== Metabolites identified in hydrogen peroxide-stressed cells of an aerobically evolved Lacticaseibacillus casei strain ==

Lacticaseibacillus casei is a lactic acid bacterium used as a probiotic. An evolved strain was derived from the wild type by aerobic stress and survives hydrogen peroxide better than its ancestor. Overnight cultures in MRS broth were exposed to 1.5 mM hydrogen peroxide for 2 hours, then the cells were washed and extracted for untargeted liquid chromatography-mass spectrometry. Compounds were named by matching fragment spectra to reference libraries.

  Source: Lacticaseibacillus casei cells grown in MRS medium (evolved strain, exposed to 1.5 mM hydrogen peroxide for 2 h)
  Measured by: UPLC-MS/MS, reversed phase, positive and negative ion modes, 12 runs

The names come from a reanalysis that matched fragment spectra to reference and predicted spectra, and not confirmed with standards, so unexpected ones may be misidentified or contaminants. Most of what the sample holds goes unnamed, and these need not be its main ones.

Name	Runs seen in
Arginine	12/12
Aspartic acid	12/12
Glu-Tyr	12/12
Glutamic acid	12/12
Gly-Tyr	12/12
Pantothenic acid	12/12
Serine	12/12
4-Acetamidobutanoic acid	11/12
Val-Tyr	11/12
Histidine	7/12
2-Methylcitric acid	6/12
2-Pentanamido-3-phenylpropanoic acid	6/12
5-Hydroxylysine	6/12
Asp-Phe	6/12
C10:0 N-Acyl arginine	6/12
Cyclo(His-Pro)	6/12
Cyclo(Trp-Pro)	6/12
Glycerophosphocholine	6/12
Glycyl-phenylalanine	6/12
Kynurenine	6/12
Malic acid	6/12
Methionine sulfoxide	6/12
N-Acetylglutamic acid	6/12
N-Acetylphenylalanine	6/12
N-Acetyltryptophan	6/12
N-Formylkynurenine	6/12
N-Propionylphenylalanine	6/12
pyroGlu-Pro	6/12
Thr-Pro	6/12
TMP	6/12
Tryptophan	6/12
Tyrosine	6/12
Tyrosyl-proline	6/12
Tyrosyl-Valine	6/12
Val-Glu	6/12
Valylproline	6/12
N-Lactoyl-tyrosine	4/12
Ser-Tyr	4/12
Spermidine	4/12
Uracil	4/12
Meglutol	3/12
4-Oxododecanedioic acid	2/12
cyclo(Tyr-Pro)	2/12
Phe-C4:0	2/12
Pro-Val	2/12

The identifications are mostly free amino acids and short peptides, many containing tyrosine or proline, which fits a lactic acid bacterium that takes up peptides from a peptone-rich medium. Oxidized metabolites such as methionine sulfoxide, N-formylkynurenine and kynurenine also appear, in keeping with peroxide exposure. Some peptides and vitamins, such as pantothenic acid, may partly come from the medium rather than being made by the cells.